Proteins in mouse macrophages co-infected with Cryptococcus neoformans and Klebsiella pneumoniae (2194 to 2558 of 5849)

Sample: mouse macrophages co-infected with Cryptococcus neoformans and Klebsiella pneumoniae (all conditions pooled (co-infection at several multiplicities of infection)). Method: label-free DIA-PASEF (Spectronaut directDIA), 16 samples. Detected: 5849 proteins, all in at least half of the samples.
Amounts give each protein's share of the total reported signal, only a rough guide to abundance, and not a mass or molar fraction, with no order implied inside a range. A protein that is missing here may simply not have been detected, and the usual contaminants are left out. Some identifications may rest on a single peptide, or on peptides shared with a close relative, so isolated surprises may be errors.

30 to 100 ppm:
Acbd3 – Golgi resident protein GCP60
Actn2 – Alpha-actinin-2
Adi1 – Acireductone dioxygenase
Adissp – Adipose-secreted signaling protein
Afg2a – ATPase family gene 2 protein homolog A
Akap1 – A-kinase anchor protein 1, mitochondrial
Akr7a2 – Aflatoxin B1 aldehyde reductase member 2
Alg5 – Dolichyl-phosphate beta-glucosyltransferase
Amfr – E3 ubiquitin-protein ligase AMFR
Ankfy1 – Rabankyrin-5
Ankrd10 – Ankyrin repeat domain-containing protein 10
Ankrd13a – Ankyrin repeat domain-containing protein 13A
Ankrd17 – Ankyrin repeat domain-containing protein 17
Ap3d1 – AP-3 complex subunit delta-1
Apeh – Acylamino-acid-releasing enzyme
Apool – MICOS complex subunit Mic27
Arap1 – Arf-GAP with Rho-GAP domain, ANK repeat and PH domain-containing protein 1
Arfgef1 – Brefeldin A-inhibited guanine nucleotide-exchange protein 1
Arid1a – AT-rich interactive domain-containing protein 1A
Arih1 – E3 ubiquitin-protein ligase ARIH1
Arl1 – ADP-ribosylation factor-like protein 1
Atg3 – Ubiquitin-like-conjugating enzyme ATG3
Atg5 – Autophagy protein 5
Atox1 – Copper transport protein ATOX1
Atp5pf – ATP synthase peripheral stalk subunit F6, mitochondrial
Atp6ap1 – V-type proton ATPase subunit S1
Atxn10 – Ataxin-10
Auh – Methylglutaconyl-CoA hydratase, mitochondrial
Baz2a – Bromodomain adjacent to zinc finger domain protein 2A
Bcl7b – B-cell CLL/lymphoma 7 protein family member B
Bloc1s4 – Biogenesis of lysosome-related organelles complex 1 subunit 4
Bnip1 – Vesicle transport protein SEC20
Brd4 – Bromodomain-containing protein 4
Brix1 – Ribosome biogenesis protein BRX1 homolog
Bst2 – Bone marrow stromal antigen 2
Ca13 – Carbonic anhydrase 13
Cadm1 – Cell adhesion molecule 1
Casp8 – Caspase-8
Cbl – E3 ubiquitin-protein ligase CBL
Cbr4 – 3-oxoacyl-[acyl-carrier-protein] reductase
Cd84 – SLAM family member 5
Cdc34 – Ubiquitin-conjugating enzyme E2 R1
Cdca8 – Borealin
Cdk6 – Cyclin-dependent kinase 6
Cep135 – Centrosomal protein of 135 kDa
Cep170 – Centrosomal protein of 170 kDa
Chadl – Chondroadherin-like protein
Cherp – Calcium homeostasis endoplasmic reticulum protein
Chordc1 – Cysteine and histidine-rich domain-containing protein 1
Ciao2a – Cytosolic iron-sulfur assembly component 2A
Ciapin1 – Anamorsin
Clp1 – Polyribonucleotide 5'-hydroxyl-kinase Clp1
Clpp – ATP-dependent Clp protease proteolytic subunit, mitochondrial
CNA00510 – Citrate synthase from Cryptococcus neoformans
CNA03160 – non-chaperonin molecular chaperone ATPase from Cryptococcus neoformans
CNA06200 – 40S ribosomal protein S4 from Cryptococcus neoformans
CNC04200 – Thioredoxin from Cryptococcus neoformans
CNC06260 – Zinc-binding dehydrogenase, putative from Cryptococcus neoformans
CND02280 – Oxidoreductase, putative from Cryptococcus neoformans
CND03280 – ATP synthase subunit 5, mitochondrial from Cryptococcus neoformans
CNE04080 – Uncharacterized protein from Cryptococcus neoformans
CNF01650 – 40s ribosomal protein s10, putative from Cryptococcus neoformans
CNG00860 – mitochondrial processing peptidase from Cryptococcus neoformans
CNG02740 – 40S ribosomal protein S27 from Cryptococcus neoformans
CNI03050 – Histone H1 from Cryptococcus neoformans
CNJ00800 – ATP-citrate synthase from Cryptococcus neoformans
CNJ03110 – Ribosomal protein S18, putative from Cryptococcus neoformans
CNK01050 – 6-phosphogluconate dehydrogenase, decarboxylating from Cryptococcus neoformans
CNK03170 – Transaldolase from Cryptococcus neoformans
CNK03230 – 40s ribosomal protein s5-1, putative from Cryptococcus neoformans
CNL03930 – 14-3-3 protein, putative from Cryptococcus neoformans
Cnrip1 – CB1 cannabinoid receptor-interacting protein 1
Commd10 – COMM domain-containing protein 10
Commd2 – COMM domain-containing protein 2
Commd4 – COMM domain-containing protein 4
Commd5 – COMM domain-containing protein 5
Comt – Catechol O-methyltransferase
Cops8 – COP9 signalosome complex subunit 8
Coro1b – Coronin-1B
Cpox – Oxygen-dependent coproporphyrinogen-III oxidase, mitochondrial
Cpsf7 – Cleavage and polyadenylation specificity factor subunit 7
Creb1 – Cyclic AMP-responsive element-binding protein 1
Crnkl1 – Crooked neck-like protein 1
Cstf3 – Cleavage stimulation factor subunit 3
Cul4a – Cullin-4A
Cyb5r1 – NADH-cytochrome b5 reductase 1
Cyth3/Cyth2/Cyth1 – Cytohesin-3
Cyth4 – Cytohesin-4
Dcaf7 – DDB1- and CUL4-associated factor 7
Ddx52 – Probable ATP-dependent RNA helicase DDX52
Dennd10 – DENN domain-containing protein 10
Dera – Deoxyribose-phosphate aldolase
Derl2 – Derlin-2
Dgkz – Diacylglycerol kinase zeta
Dis3l2 – DIS3-like exonuclease 2
Dnaaf5 – Dynein axonemal assembly factor 5
Dnajb11 – DnaJ homolog subfamily B member 11
Dnajc3 – DnaJ homolog subfamily C member 3
Dock10 – Dedicator of cytokinesis protein 10
Dph5 – Diphthine methyl ester synthase
Dpm1 – Dolichol-phosphate mannosyltransferase subunit 1
Dus3l – tRNA-dihydrouridine(47) synthase [NAD(P)(+)]-like
Edc3 – Enhancer of mRNA-decapping protein 3
Eef1akmt1 – EEF1A lysine methyltransferase 1
Eef1e1 – Eukaryotic translation elongation factor 1 epsilon-1
Eefsec – Selenocysteine-specific elongation factor
Eif4g3 – Eukaryotic translation initiation factor 4 gamma 3
Epb41 – Protein 4.1
Eral1 – GTPase Era, mitochondrial
Erlin2 – Erlin-2
Esf1 – ESF1 homolog
Etfdh – Electron transfer flavoprotein-ubiquinone oxidoreductase, mitochondrial
Evi2b – Protein EVI2B
Exoc1 – Exocyst complex component 1
Exoc3 – Exocyst complex component 3
Exoc4 – Exocyst complex component 4
Exoc7 – Exocyst complex component 7
Faf2 – FAS-associated factor 2
Fdx1 – Adrenodoxin, mitochondrial
Fhl3 – Four and a half LIM domains protein 3
Fkbp5 – Peptidyl-prolyl cis-trans isomerase FKBP5
Fnta – Protein farnesyltransferase/geranylgeranyltransferase type-1 subunit alpha
Fto – Alpha-ketoglutarate-dependent dioxygenase FTO
Fyb1 – FYN-binding protein 1
Gabarapl2 – Gamma-aminobutyric acid receptor-associated protein-like 2
galU – UTP--glucose-1-phosphate uridylyltransferase from Klebsiella pneumoniae
Gga2 – ADP-ribosylation factor-binding protein GGA2
Gk – Glycerol kinase
Glg1 – Golgi apparatus protein 1
Glrx – Glutaredoxin-1
Gm2a – Ganglioside GM2 activator
Gmfg – Glia maturation factor gamma
Gmpr – GMP reductase 1
Gne – Bifunctional UDP-N-acetylglucosamine 2-epimerase/N-acetylmannosamine kinase
Gopc – Golgi-associated PDZ and coiled-coil motif-containing protein
Gripap1 – GRIP1-associated protein 1
Gsk3a – Glycogen synthase kinase-3 alpha
Gyg1 – Glycogenin-1
Hdhd3 – Haloacid dehalogenase-like hydrolase domain-containing protein 3
Hectd1 – E3 ubiquitin-protein ligase HECTD1
Herc4 – Probable E3 ubiquitin-protein ligase HERC4
Hirip3 – HIRA-interacting protein 3
Hpgds – Hematopoietic prostaglandin D synthase
Hsdl1 – Inactive hydroxysteroid dehydrogenase-like protein 1
Htatip2 – Protein HTATIP2
HTB1 – Histone H2B from Cryptococcus neoformans
Igbp1 – Immunoglobulin-binding protein 1
Ilk – Scaffold protein ILK
Ints9 – Integrator complex subunit 9
Ist1 – IST1 homolog
Itprid2 – Protein ITPRID2
Kctd12 – BTB/POZ domain-containing protein KCTD12
Keap1 – Kelch-like ECH-associated protein 1
Kif11 – Kinesin-like protein KIF11
Kif4 – Chromosome-associated kinesin KIF4
Klc1 – Kinesin light chain 1
Kpna3 – Importin subunit alpha-4
KPN_01842 – Uncharacterized oxidoreductase YghA from Klebsiella pneumoniae
Kri1 – Protein KRI1 homolog
Kti12 – Protein KTI12 homolog
Lcp2 – Lymphocyte cytosolic protein 2
Lhpp – Phospholysine phosphohistidine inorganic pyrophosphate phosphatase
Lig3 – DNA ligase 3
Lilrb4a – Leukocyte immunoglobulin-like receptor subfamily B member 4A
Lin7c – Protein lin-7 homolog C
Lnpk – Endoplasmic reticulum junction formation protein lunapark
Lrpap1 – Alpha-2-macroglobulin receptor-associated protein
Luc7l – Putative RNA-binding protein Luc7-like 1
Lyrm4 – LYR motif-containing protein 4
Lztfl1 – Leucine zipper transcription factor-like protein 1
Map2k4 – Dual specificity mitogen-activated protein kinase kinase 4
Mbnl2 – Muscleblind-like protein 2
Mcrip1 – Mapk-regulated corepressor-interacting protein 1
Mcu – Calcium uniporter protein, mitochondrial
Mdc1 – Mediator of DNA damage checkpoint protein 1
Metap1 – Methionine aminopeptidase 1
Mipep – Mitochondrial intermediate peptidase
Mndal – Myeloid cell nuclear differentiation antigen-like protein
Mrpl16 – Large ribosomal subunit protein uL16m
Mrpl18 – Large ribosomal subunit protein uL18m
Mrpl19 – Large ribosomal subunit protein bL19m
Mrpl37 – Large ribosomal subunit protein mL37
Mrpl38 – Large ribosomal subunit protein mL38
Mrpl47 – Large ribosomal subunit protein uL29m
Mrpl9 – Large ribosomal subunit protein bL9m
Mrps11 – Small ribosomal subunit protein uS11m
Mrps15 – Small ribosomal subunit protein uS15m
Mrps24 – Small ribosomal subunit protein uS3m
Mrps7 – Small ribosomal subunit protein uS7m
Msmo1 – Methylsterol monooxygenase 1
Mtarc2 – Mitochondrial amidoxime reducing component 2
Myo1d – Unconventional myosin-Id
Myo5a – Unconventional myosin-Va
Naa20 – N-alpha-acetyltransferase 20
Nab1 – NGFI-A-binding protein 1
Nae1 – NEDD8-activating enzyme E1 regulatory subunit
Napg – Gamma-soluble NSF attachment protein
Ncbp3 – Nuclear cap-binding protein subunit 3
Nck1 – SH2/SH3 adapter protein Nck1
Ndufb9 – NADH dehydrogenase [ubiquinone] 1 beta subcomplex subunit 9
Nek7 – Serine/threonine-protein kinase Nek7
Nenf – Neudesin
Nmt2 – Glycylpeptide N-tetradecanoyltransferase 2
Noc2l – Nucleolar complex protein 2 homolog
Nol7 – U3 small nucleolar RNA-associated protein NOL7
Nop53 – Ribosome biogenesis protein NOP53
Nosip – Nitric oxide synthase-interacting protein
Nudcd3 – NudC domain-containing protein 3
Nudt3 – Diphosphoinositol polyphosphate phosphohydrolase 1
Nup35 – Nucleoporin NUP35
Nup58 – Nucleoporin p58/p45
Nusap1 – Nucleolar and spindle-associated protein 1
Oas1a – 2'-5'-oligoadenylate synthase 1A
Oxa1l – Mitochondrial inner membrane protein OXA1L
Paip1 – Polyadenylate-binding protein-interacting protein 1
Parn – Poly(A)-specific ribonuclease PARN
Pcmt1 – Protein-L-isoaspartate(D-aspartate) O-methyltransferase
Pcyox1l – Prenylcysteine oxidase 1-like
Pds5b – Sister chromatid cohesion protein PDS5 homolog B
Pex14 – Peroxisomal membrane protein PEX14
Pex5 – Peroxisomal targeting signal 1 receptor
Pgap1 – GPI inositol-deacylase
Pggt1b – Geranylgeranyl transferase type-1 subunit beta
Pigs – GPI-anchor transamidase component PIGS
Pin1 – Peptidyl-prolyl cis-trans isomerase NIMA-interacting 1
Pip4k2a – Phosphatidylinositol 5-phosphate 4-kinase type-2 alpha
Pla2g15 – Lysosomal phospholipase A and acyltransferase
Plcb3 – 1-phosphatidylinositol 4,5-bisphosphate phosphodiesterase beta-3
Plek – Pleckstrin
Plin2 – Perilipin-2
Pmvk – Phosphomevalonate kinase
Pnpo – Pyridoxine-5'-phosphate oxidase
Poglut1 – Protein O-glucosyltransferase 1
Polr1b – DNA-directed RNA polymerase I subunit RPA2
Polr2c – DNA-directed RNA polymerase II subunit RPB3
Polr2k – DNA-directed RNA polymerases I, II, and III subunit RPABC4
Pon2 – Serum paraoxonase/arylesterase 2
Ppil4 – Peptidyl-prolyl cis-trans isomerase-like 4
Ppip5k2 – Inositol hexakisphosphate and diphosphoinositol-pentakisphosphate kinase 2
Ppm1b – Protein phosphatase 1B
Ppox – Protoporphyrinogen oxidase
Ppp1r18 – Phostensin
Ppp2r5a – Serine/threonine-protein phosphatase 2A 56 kDa regulatory subunit alpha isoform
Ppp3r1 – Calcineurin subunit B type 1
Prim1 – DNA primase small subunit
Prim2 – DNA primase large subunit
Prmt3 – Protein arginine N-methyltransferase 3
PRP45 – Pre-mRNA-processing protein 45 from Cryptococcus neoformans
Prps1 – Ribose-phosphate pyrophosphokinase 1
Prpsap2 – Phosphoribosyl pyrophosphate synthase-associated protein 2
Pter – N-acetyltaurine hydrolase
Ptgr2 – Prostaglandin reductase 2
Ptgs1 – Prostaglandin G/H synthase 1
Ptpn23 – Tyrosine-protein phosphatase non-receptor type 23
Ptpn7 – Tyrosine-protein phosphatase non-receptor type 7
Ptpra – Receptor-type tyrosine-protein phosphatase alpha
Q8WUR0 – Protein C19orf12 homolog
Rab10 – Ras-related protein Rab-10
Rab3gap1 – Rab3 GTPase-activating protein catalytic subunit
Rab5b – Ras-related protein Rab-5B
Rabgap1 – Rab GTPase-activating protein 1
Rae1 – mRNA export factor
Rassf4 – Ras association domain-containing protein 4
Rbm12 – RNA-binding protein 12
Rbm15 – RNA-binding protein 15
Rbm22 – Pre-mRNA-splicing factor RBM22
Rbm38 – RNA-binding protein 38
Rexo4 – RNA exonuclease 4
Rnf126 – E3 ubiquitin-protein ligase RNF126
Rpap3 – RNA polymerase II-associated protein 3
Rpia – Ribose-5-phosphate isomerase
Rprd1b – Regulation of nuclear pre-mRNA domain-containing protein 1B
RPS0 – Small ribosomal subunit protein uS2 from Cryptococcus neoformans
Rps19bp1 – Active regulator of SIRT1
Rragc – Ras-related GTP-binding protein C
RtcA – RNA 3'-terminal phosphate cyclase
RTRAF – RNA transcription, translation and transport factor protein
S100a13 – Protein S100-A13
Sart3 – Spliceosome associated factor 3, U4/U6 recycling protein
Scamp4 – Secretory carrier-associated membrane protein 4
Sco2 – Protein SCO2 homolog, mitochondrial
Scyl1 – N-terminal kinase-like protein
Sec62 – Translocation protein SEC62
Setd3 – Actin-histidine N-methyltransferase
Sfswap – Splicing factor, suppressor of white-apricot homolog
Sh3glb1 – Endophilin-B1
Sin3a – Paired amphipathic helix protein Sin3a
Sirpa – Tyrosine-protein phosphatase non-receptor type substrate 1
Skp1 – S-phase kinase-associated protein 1
Slc27a1 – Long-chain fatty acid transport protein 1
Slc35b2 – Adenosine 3'-phospho 5'-phosphosulfate transporter 1
Slc38a7 – Sodium-coupled neutral amino acid transporter 7
Slc39a10 – Zinc transporter ZIP10
Slc7a1 – High affinity cationic amino acid transporter 1
Smap1 – Stromal membrane-associated protein 1
Snrpc – U1 small nuclear ribonucleoprotein C
Snrpd1 – Small nuclear ribonucleoprotein Sm D1
Snrpg – Small nuclear ribonucleoprotein G
Snx4 – Sorting nexin-4
Spag7 – Sperm-associated antigen 7
Spcs2 – Signal peptidase complex subunit 2
Spg7 – Mitochondrial inner membrane m-AAA protease component paraplegin
Ssr3 – Translocon-associated protein subunit gamma
Stag2 – Cohesin subunit SA-2
Stat5a – Signal transducer and activator of transcription 5A
Stk3 – Serine/threonine-protein kinase 3
Strn4 – Striatin-4
Stxbp3 – Syntaxin-binding protein 3
Stxbp5 – Syntaxin-binding protein 5
Surf4 – Surfeit locus protein 4
Suz12 – Polycomb protein Suz12
Szt2 – KICSTOR complex protein SZT2
Tbc1d5 – TBC1 domain family member 5
Tbcd – Tubulin-specific chaperone D
Tcf25 – Ribosome quality control complex subunit TCF25
Tex10 – Testis-expressed protein 10
Tigar – Fructose-2,6-bisphosphatase TIGAR
Timm21 – Mitochondrial import inner membrane translocase subunit Tim21
Tiprl – TIP41-like protein
Tle3 – Transducin-like enhancer protein 3
Tlr2 – Toll-like receptor 2
Tmed4 – Transmembrane emp24 domain-containing protein 4
Tmem43 – Transmembrane protein 43
Tomm20 – Mitochondrial import receptor subunit TOM20 homolog
Tp53bp1 – TP53-binding protein 1
Tradd – Tumor necrosis factor receptor type 1-associated DEATH domain protein
Trex1 – Three-prime repair exonuclease 1
Trir – Telomerase RNA component interacting RNase
Tsfm – Elongation factor Ts, mitochondrial
Tsg101 – Tumor susceptibility gene 101 protein
Tubb2b – Tubulin beta-2B chain
Tubb3 – Tubulin beta-3 chain
U2surp – U2 snRNP-associated SURP motif-containing protein
Uba3 – NEDD8-activating enzyme E1 catalytic subunit
Ube2t – Ubiquitin-conjugating enzyme E2 T
Ubl4a – Ubiquitin-like protein 4A
Ufc1 – Ubiquitin-fold modifier-conjugating enzyme 1
Uqcr10 – Cytochrome b-c1 complex subunit 9
Uqcrq – Cytochrome b-c1 complex subunit 8
Usf1 – Upstream stimulatory factor 1
Usp19 – Ubiquitin carboxyl-terminal hydrolase 19
Usp4 – Ubiquitin carboxyl-terminal hydrolase 4
Usp48 – Ubiquitin carboxyl-terminal hydrolase 48
Utp11 – Probable U3 small nucleolar RNA-associated protein 11
Utp25 – U3 small nucleolar RNA-associated protein 25 homolog
Vps26b – Vacuolar protein sorting-associated protein 26B
Vps39 – Vam6/Vps39-like protein
Vps45 – Vacuolar protein sorting-associated protein 45
Vti1b – Vesicle transport through interaction with t-SNAREs homolog 1B
Washc2 – WASH complex subunit 2
Wbp11 – WW domain-binding protein 11
Wdfy3 – WD repeat and FYVE domain-containing protein 3
Wdr75 – WD repeat-containing protein 75
Wdr81 – WD repeat-containing protein 81
Xpnpep3 – Xaa-Pro aminopeptidase 3
Xrcc5 – X-ray repair cross-complementing protein 5
Xrn1 – 5'-3' exoribonuclease 1
Ykt6 – Synaptobrevin homolog YKT6
ynfA – Uncharacterized protein from Klebsiella pneumoniae
Zbtb8os – Protein archease
Zc3h15 – Zinc finger CCCH domain-containing protein 15
Zdhhc13 – Palmitoyltransferase ZDHHC13
Zfp36 – mRNA decay activator protein ZFP36
Zfr – Zinc finger RNA-binding protein
Znf330 – Zinc finger protein 330